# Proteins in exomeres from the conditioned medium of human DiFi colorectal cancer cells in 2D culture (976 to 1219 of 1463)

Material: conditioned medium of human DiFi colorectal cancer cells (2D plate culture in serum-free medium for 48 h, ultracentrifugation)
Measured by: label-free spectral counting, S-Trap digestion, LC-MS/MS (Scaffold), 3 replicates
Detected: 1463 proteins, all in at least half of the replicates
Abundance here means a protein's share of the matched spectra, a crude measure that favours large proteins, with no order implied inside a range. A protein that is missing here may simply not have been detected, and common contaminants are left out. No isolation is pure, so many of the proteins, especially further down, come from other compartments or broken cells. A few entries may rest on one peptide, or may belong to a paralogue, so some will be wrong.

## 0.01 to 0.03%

| gene | name | annotated in |
| --- | --- | --- |
| ABI1 | Abl interactor 1 | cytoplasm and nucleus |
| ACSS2 | Acetyl-coenzyme A synthetase, cytoplasmic | cytoplasm and cytosol |
| ADAM9 | Disintegrin and metalloproteinase domain-containing protein 9 | cell membrane and secreted |
| AHSA1 | Activator of 90 kDa heat shock protein ATPase homolog 1 | cytoplasm and cytosol |
| AIMP1 | Aminoacyl tRNA synthase complex-interacting multifunctional protein 1 | nucleus and cytoplasm |
| ALDH18A1 | Delta-1-pyrroline-5-carboxylate synthase | mitochondrion |
| AMPD2 | AMP deaminase 2 |  |
| APRT | Adenine phosphoribosyltransferase | cytoplasm |
| ATP6V1H | V-type proton ATPase subunit H | cytoplasmic vesicle and clathrin-coated vesicle membrane |
| B2M | Beta-2-microglobulin | secreted and cell surface |
| BAG6 | Large proline-rich protein BAG6 | cytoplasm and cytosol |
| BCAM | Basal cell adhesion molecule | cell membrane |
| BCCIP | BRCA2 and CDKN1A-interacting protein | nucleus and cytoplasm |
| C1R | Complement C1r subcomponent | secreted and cell surface |
| CACYBP | Calcyclin-binding protein | nucleus and cytoplasm |
| CARMIL1 | F-actin-uncapping protein LRRC16A | cytoplasm and cytoskeleton |
| CBX3 | Chromobox protein homolog 3 | nucleus |
| CD44 | CD44 antigen | cell membrane and cell projection |
| CD46 | Membrane cofactor protein | cytoplasmic vesicle and secretory vesicle |
| CEACAM1 | Cell adhesion molecule CEACAM1 | cell membrane and lateral cell membrane |
| CHID1 | Chitinase domain-containing protein 1 | secreted and lysosome |
| CLTA | Clathrin light chain A | cytoplasmic vesicle membrane and membrane |
| CNOT10 | CCR4-NOT transcription complex subunit 10 | cytoplasm and nucleus |
| CNOT9 | CCR4-NOT transcription complex subunit 9 | nucleus and cytoplasm |
| COL17A1 | Collagen alpha-1(XVII) chain | cell junction and hemidesmosome |
| CPOX | Oxygen-dependent coproporphyrinogen-III oxidase, mitochondrial | mitochondrion |
| CPSF2 | Cleavage and polyadenylation specificity factor subunit 2 | nucleus |
| CRYZ | Quinone oxidoreductase | cytoplasm |
| CST3 | Cystatin-C | secreted |
| CSTB | Cystatin-B | cytoplasm and nucleus |
| DAG1 | Dystroglycan 1 | secreted and extracellular space |
| DCTN1 | Dynactin subunit 1 | cytoplasm and cytoskeleton |
| DDR1 | Epithelial discoidin domain-containing receptor 1 | cell membrane and secreted |
| DIAPH2 | Protein diaphanous homolog 2 | cytoplasm and cytosol |
| DNM2 | Dynamin-2 | cytoplasm and cytoskeleton |
| DYNC1I2 | Cytoplasmic dynein 1 intermediate chain 2 | cytoplasm and cytoskeleton |
| EFL1 | Elongation factor-like GTPase 1 |  |
| EIF2B1 | Translation initiation factor eIF2B subunit alpha | cytoplasm and cytosol |
| EIF2B3 | Translation initiation factor eIF2B subunit gamma | cytoplasm and cytosol |
| EIF4E | Eukaryotic translation initiation factor 4E | cytoplasm and p-body |
| EIF4G1 | Eukaryotic translation initiation factor 4 gamma 1 | cytoplasm and nucleus |
| ELP6 | Elongator complex protein 6 | cytoplasm and nucleus |
| EMG1 | Ribosomal RNA small subunit methyltransferase NEP1 | nucleus and nucleolus |
| EML3 | Echinoderm microtubule-associated protein-like 3 | cytoplasm and cytoskeleton |
| EXOSC8 | Exosome complex component RRP43 | cytoplasm and nucleus |
| FGFBP1 | Fibroblast growth factor-binding protein 1 | secreted and extracellular space |
| FLAD1 | FAD synthase | mitochondrion and cytoplasm |
| FNTB | Protein farnesyltransferase subunit beta |  |
| FTH1 | Ferritin heavy chain | cytoplasm and lysosome |
| FTO | Alpha-ketoglutarate-dependent dioxygenase FTO | nucleus and cytoplasm |
| FUT2 | Galactoside alpha-(1,2)-fucosyltransferase 2 | Golgi |
| G3BP1 | Ras GTPase-activating protein-binding protein 1 | cytoplasm and cytosol |
| G3BP2 | Ras GTPase-activating protein-binding protein 2 | cytoplasm and stress granule |
| GMPPB | Mannose-1-phosphate guanylyltransferase catalytic subunit beta | cytoplasm |
| GOLPH3 | Golgi phosphoprotein 3 | Golgi and mitochondrion |
| GPA33 | Cell surface A33 antigen | membrane |
| H3-7 | Histone H3-7 | nucleus and chromosome |
| HNRNPUL1 | Heterogeneous nuclear ribonucleoprotein U-like protein 1 | nucleus |
| IGF2R | Cation-independent mannose-6-phosphate receptor | Golgi and endosome membrane |
| IGFBP4 | Insulin-like growth factor-binding protein 4 | secreted |
| ITPA | Inosine triphosphate pyrophosphatase | cytoplasm |
| KPNA6 | Importin subunit alpha-7 |  |
| LIG1 | DNA ligase 1 | nucleus |
| LIPA | Lysosomal acid lipase/cholesteryl ester hydrolase | lysosome |
| LRBA | Lipopolysaccharide-responsive and beige-like anchor protein | cell membrane and endoplasmic reticulum |
| LRPPRC | Leucine-rich PPR motif-containing protein, mitochondrial | mitochondrion and nucleus |
| LSR | Lipolysis-stimulated lipoprotein receptor | cell membrane and cell junction |
| LTBP4 | Latent-transforming growth factor beta-binding protein 4 | secreted and extracellular space |
| LUC7L2 | Putative RNA-binding protein Luc7-like 2 | nucleus and nucleoplasm |
| LYPLA2 | Acyl-protein thioesterase 2 | cytoplasm |
| MCM7 | DNA replication licensing factor MCM7 | nucleus and chromosome |
| MME | Neprilysin | cell membrane |
| MMS19 | MMS19 nucleotide excision repair protein homolog | nucleus and cytoplasm |
| MOB4 | MOB-like protein phocein | cytoplasm and perinuclear region |
| MRI1 | Methylthioribose-1-phosphate isomerase | nucleus and cytoplasm |
| MSH2 | DNA mismatch repair protein Msh2 | nucleus and chromosome |
| NACA | Nascent polypeptide-associated complex subunit alpha, muscle-specific form | cytoplasm and nucleus |
| NAGK | N-acetyl-D-glucosamine kinase |  |
| NELFB | Negative elongation factor B | nucleus |
| NMT1 | Glycylpeptide N-tetradecanoyltransferase 1 | cytoplasm and cytosol |
| NRBP1 | Nuclear receptor-binding protein | cytoplasm and cell cortex |
| NUDC | Nuclear migration protein nudC | cytoplasm and cytoskeleton |
| NUP107 | Nuclear pore complex protein Nup107 | nucleus and nuclear pore complex |
| NUP155 | Nuclear pore complex protein Nup155 | nucleus and nuclear pore complex |
| NUP188 | Nucleoporin NUP188 | nucleus and nuclear pore complex |
| NUP54 | Nucleoporin p54 | nucleus and nuclear pore complex |
| NUP88 | Nuclear pore complex protein Nup88 | nucleus and nuclear pore complex |
| PACSIN2 | Protein kinase C and casein kinase substrate in neurons protein 2 | cytoplasm and cytoskeleton |
| PAIP1 | Polyadenylate-binding protein-interacting protein 1 | cytoplasm |
| PALD1 | Paladin | cytoplasm and cytosol |
| PAPSS2 | Bifunctional 3'-phosphoadenosine 5'-phosphosulfate synthase 2 |  |
| PDCD6 | Programmed cell death protein 6 | endoplasmic reticulum and cytoplasmic vesicle |
| PFDN6 | Prefoldin subunit 6 |  |
| PGP | Glycerol-3-phosphate phosphatase |  |
| PLA2R1 | Secretory phospholipase A2 receptor | cell membrane and secreted |
| POLB | DNA polymerase beta | nucleus and cytoplasm |
| POLR1C | DNA-directed RNA polymerases I and III subunit RPAC1 | nucleus and nucleolus |
| POLR2C | DNA-directed RNA polymerase II subunit RPB3 | nucleus |
| POLR2E | DNA-directed RNA polymerases I, II, and III subunit RPABC1 | nucleus and nucleolus |
| POR | NADPH--cytochrome P450 reductase | endoplasmic reticulum |
| PPME1 | Protein phosphatase methylesterase 1 |  |
| PPP6C | Serine/threonine-protein phosphatase 6 catalytic subunit | mitochondrion and cytoplasm |
| PRDX3 | Thioredoxin-dependent peroxide reductase, mitochondrial | mitochondrion and cytoplasm |
| PRKAG1 | 5'-AMP-activated protein kinase subunit gamma-1 |  |
| PROM1 | Prominin-1 | apical cell membrane and cell projection |
| PURA | Transcriptional activator protein Pur-alpha | nucleus |
| QSOX2 | Sulfhydryl oxidase 2 | membrane and secreted |
| RAB10 | Ras-related protein Rab-10 | cytoplasmic vesicle membrane and Golgi |
| RAE1 | mRNA export factor RAE1 | cytoplasm and nucleus |
| RPA3 | Replication protein A 14 kDa subunit | nucleus |
| RPL10 | Large ribosomal subunit protein uL16 | cytoplasm |
| RPL18 | Large ribosomal subunit protein eL18 | cytoplasm and cytosol |
| RPL19 | Large ribosomal subunit protein eL19 | cytoplasm |
| RPL3 | Large ribosomal subunit protein uL3 | nucleus and nucleolus |
| RPL5 | Large ribosomal subunit protein uL18 | cytoplasm and nucleus |
| RPL9 | Large ribosomal subunit protein uL6 | cytoplasm |
| RPS20 | Small ribosomal subunit protein uS10 | cytoplasm |
| RPS23 | Small ribosomal subunit protein uS12 | cytoplasm and cytosol |
| RPS25 | Small ribosomal subunit protein eS25 | cytoplasm |
| RTN3 | Reticulon-3 | endoplasmic reticulum and Golgi |
| S100A11 | Protein S100-A11 | cytoplasm and nucleus |
| S100A4 | Protein S100-A4 | secreted and nucleus |
| SCYL2 | SCY1-like protein 2 | cytoplasmic vesicle and clathrin-coated vesicle |
| SDF4 | 45 kDa calcium-binding protein | Golgi and cytoplasm |
| SEC16A | Protein transport protein Sec16A | endoplasmic reticulum and Golgi |
| SEC23IP | SEC23-interacting protein | cytoplasmic vesicle and copii-coated vesicle membrane |
| SEMA6A | Semaphorin-6A | cell membrane |
| SHKBP1 | SH3KBP1-binding protein 1 | lysosome |
| SLC3A2 | Amino acid transporter heavy chain SLC3A2 | apical cell membrane and cell membrane |
| SMC2 | Structural maintenance of chromosomes protein 2 | nucleus and cytoplasm |
| SNRPB2 | U2 small nuclear ribonucleoprotein B'' | nucleus |
| SRPK2 | SRSF protein kinase 2 | cytoplasm and nucleus |
| SRRT | Serrate RNA effector molecule homolog | nucleus and nucleoplasm |
| SRSF3 | Serine/arginine-rich splicing factor 3 | nucleus and cytoplasm |
| STARD10 | START domain-containing protein 10 | cell projection and cilium |
| STK24 | Serine/threonine-protein kinase 24 | cytoplasm and nucleus |
| TIMP3 | Metalloproteinase inhibitor 3 | secreted and extracellular space |
| TPM1 | Tropomyosin alpha-1 chain | cytoplasm and cytoskeleton |
| TRMT1 | tRNA (guanine(26)-N(2))-dimethyltransferase | mitochondrion and nucleus |
| TSPAN8 | Tetraspanin-8 | cell membrane |
| TXNRD2 | Thioredoxin reductase 2, mitochondrial | mitochondrion |
| U2AF1L5 | Splicing factor U2AF 35 kDa subunit-like protein |  |
| UBE2M | NEDD8-conjugating enzyme Ubc12 |  |
| UROD | Uroporphyrinogen decarboxylase | cytoplasm and cytosol |
| WASF2 | Actin-binding protein WASF2 | cytoplasm and cytoskeleton |
| WASHC4 | WASH complex subunit 4 | early endosome |
| WDR12 | Ribosome biogenesis protein WDR12 | nucleus and nucleolus |
| YARS1 | Tyrosine--tRNA ligase, cytoplasmic | cytoplasm and nucleus |

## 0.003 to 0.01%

| gene | protein name | annotated in |
| --- | --- | --- |
| ACAA1 | 3-ketoacyl-CoA thiolase, peroxisomal | peroxisome |
| ACOT11 | Acyl-coenzyme A thioesterase 11 | mitochondrion and cytoplasm |
| ADAR | Double-stranded RNA-specific adenosine deaminase | cytoplasm and nucleus |
| AFDN | Afadin | cell junction and adherens junction |
| API5 | Apoptosis inhibitor 5 | nucleus and cytoplasm |
| ARL6IP5 | PRA1 family protein 3 | endoplasmic reticulum and cell membrane |
| ARPC5L | Actin-related protein 2/3 complex subunit 5-like protein | cytoplasm and cytoskeleton |
| ATG7 | Ubiquitin-like modifier-activating enzyme ATG7 | cytoplasm and preautophagosomal structure |
| AZGP1 | Zinc-alpha-2-glycoprotein | secreted |
| B3GNT5 | Lactosylceramide 1,3-N-acetyl-beta-D-glucosaminyltransferase | Golgi |
| BRCC3 | Lys-63-specific deubiquitinase BRCC36 | nucleus and cytoplasm |
| CAMK2G | Calcium/calmodulin-dependent protein kinase type II subunit gamma | sarcoplasmic reticulum membrane |
| COLGALT1 | Procollagen galactosyltransferase 1 | endoplasmic reticulum |
| CSNK2A1 | Casein kinase II subunit alpha | nucleus |
| CTNNBL1 | Beta-catenin-like protein 1 | nucleus and cytoplasm |
| DHPS | Deoxyhypusine synthase |  |
| DNAJC13 | DnaJ homolog subfamily C member 13 | early endosome and early endosome membrane |
| DPP4 | Dipeptidyl peptidase 4 | secreted and cell membrane |
| DYNLL1 | Dynein light chain 1, cytoplasmic | cytoplasm and cytoskeleton |
| ECHDC1 | Ethylmalonyl-CoA decarboxylase | cytoplasm and cytosol |
| EHD1 | EH domain-containing protein 1 | recycling endosome membrane and early endosome membrane |
| EIF5 | Eukaryotic translation initiation factor 5 | cytoplasm |
| ELOC | Elongin-C | nucleus |
| ERBB2 | Receptor tyrosine-protein kinase erbB-2 | cell membrane and cell projection |
| EXOSC4 | Exosome complex component RRP41 | cytoplasm and nucleus |
| EXOSC6 | Exosome complex component MTR3 | cytoplasm and nucleus |
| GNB1 | Guanine nucleotide-binding protein G(I)/G(S)/G(T) subunit beta-1 |  |
| HEATR5A | HEAT repeat-containing protein 5A |  |
| HIBADH | 3-hydroxyisobutyrate dehydrogenase, mitochondrial | mitochondrion |
| HTATIP2 | Protein HTATIP2 | cytoplasm |
| IAH1 | Isoamyl acetate-hydrolyzing esterase 1 homolog |  |
| IDI1 | Isopentenyl-diphosphate Delta-isomerase 1 | peroxisome |
| IDUA | Alpha-L-iduronidase | lysosome |
| IFI30 | Gamma-interferon-inducible lysosomal thiol reductase | secreted and lysosome |
| INF2 | Inverted formin-2 | cytoplasm and perinuclear region |
| INPP4B | Inositol polyphosphate 4-phosphatase type II |  |
| INTS3 | Integrator complex subunit 3 | nucleus and cytoplasm |
| KHSRP | Far upstream element-binding protein 2 | nucleus and cytoplasm |
| LMAN2 | Vesicular integral-membrane protein VIP36 | endoplasmic reticulum and Golgi |
| LRP5 | Low-density lipoprotein receptor-related protein 5 | membrane and endoplasmic reticulum |
| MACF1 | Microtubule-actin cross-linking factor 1, isoforms 1/2/3/4/5 | cytoplasm and cytoskeleton |
| MAN1B1 | Endoplasmic reticulum mannosyl-oligosaccharide 1,2-alpha-mannosidase | endoplasmic reticulum |
| MCMBP | Mini-chromosome maintenance complex-binding protein | nucleus |
| ME2 | NAD-dependent malic enzyme, mitochondrial | mitochondrion |
| MEMO1 | Protein MEMO1 |  |
| MGAT4B | Alpha-1,3-mannosyl-glycoprotein 4-beta-N-acetylglucosaminyltransferase B | Golgi |
| MPST | 3-mercaptopyruvate sulfurtransferase | cytoplasm and mitochondrion |
| MTA1 | Metastasis-associated protein MTA1 | nucleus and cytoplasm |
| MYO5B | Unconventional myosin-Vb | cytoplasm |
| NAA20 | N-alpha-acetyltransferase 20 | cytoplasm and nucleus |
| NIT1 | Deaminated glutathione amidase | mitochondrion and cytoplasm |
| NOL11 | Nucleolar protein 11 | nucleus and nucleolus |
| NPM3 | Nucleoplasmin-3 | nucleus and nucleolus |
| NRCAM | Neuronal cell adhesion molecule | cell membrane and cell projection |
| NT5E | 5'-nucleotidase | cell membrane |
| OXSR1 | Serine/threonine-protein kinase OSR1 | cytoplasm |
| PCSK6 | Proprotein convertase subtilisin/kexin type 6 | secreted and endoplasmic reticulum |
| PFDN1 | Prefoldin subunit 1 |  |
| PHF5A | PHD finger-like domain-containing protein 5A | nucleus |
| PLCG1 | 1-phosphatidylinositol 4,5-bisphosphate phosphodiesterase gamma-1 | cell projection and lamellipodium |
| PLXNA1 | Plexin-A1 | cell membrane |
| PM20D2 | Xaa-Arg dipeptidase |  |
| POLA2 | DNA polymerase alpha subunit B | nucleus |
| POLR2H | DNA-directed RNA polymerases I, II, and III subunit RPABC3 | nucleus and nucleolus |
| PPAT | Amidophosphoribosyltransferase |  |
| PPP4C | Serine/threonine-protein phosphatase 4 catalytic subunit | cytoplasm and nucleus |
| PSPC1 | Paraspeckle component 1 | nucleus and nucleolus |
| PTPN11 | Tyrosine-protein phosphatase non-receptor type 11 | cytoplasm and nucleus |
| RAB11B | Ras-related protein Rab-11B | recycling endosome membrane and cytoplasmic vesicle |
| RAB3GAP1 | Rab3 GTPase-activating protein catalytic subunit | cytoplasm and endoplasmic reticulum |
| RPL21 | Large ribosomal subunit protein eL21 | cytoplasm and cytosol |
| RPL23 | Large ribosomal subunit protein uL14 | cytoplasm |
| RPL38 | Large ribosomal subunit protein eL38 | cytoplasm |
| RPRD1B | Regulation of nuclear pre-mRNA domain-containing protein 1B | nucleus |
| RPS27 | Small ribosomal subunit protein eS27 | cytoplasm and nucleus |
| SBF1 | Myotubularin-related protein 5 | cytoplasm and perinuclear region |
| SDC1 | Syndecan-1 | membrane and secreted |
| SDHA | Succinate dehydrogenase [ubiquinone] flavoprotein subunit, mitochondrial | mitochondrion |
| SEC24A | Protein transport protein Sec24A | cytoplasmic vesicle and copii-coated vesicle membrane |
| SEC24D | Protein transport protein Sec24D | cytoplasmic vesicle and copii-coated vesicle membrane |
| SELENOF | Selenoprotein F | endoplasmic reticulum |
| SEMA4C | Semaphorin-4C | postsynaptic density membrane and cytoplasmic vesicle |
| SERPINF1 | Pigment epithelium-derived factor | secreted and melanosome |
| SLC2A1 | Solute carrier family 2, facilitated glucose transporter member 1 | cell membrane and melanosome |
| SNRPGP15 | Putative small nuclear ribonucleoprotein G-like protein 15 | nucleus |
| SRM | Spermidine synthase |  |
| SRP72 | Signal recognition particle subunit SRP72 | cytoplasm and endoplasmic reticulum |
| THOC7 | THO complex subunit 7 | cytoplasm and nucleus |
| TSPAN14 | Tetraspanin-14 | cell membrane |
| TTYH3 | Protein tweety homolog 3 | cell membrane |
| UAP1 | UDP-N-acetylhexosamine pyrophosphorylase | cytoplasm and cytosol |
| UBA6 | Ubiquitin-like modifier-activating enzyme 6 |  |
| UBE2L3 | Ubiquitin-conjugating enzyme E2 L3 | nucleus and cytoplasm |
| UFL1 | E3 UFM1-protein ligase 1 | endoplasmic reticulum and cytoplasm |
| UGGT2 | UDP-glucose:glycoprotein glucosyltransferase 2 | endoplasmic reticulum |
| ZZEF1 | Zinc finger ZZ-type and EF-hand domain-containing protein 1 |  |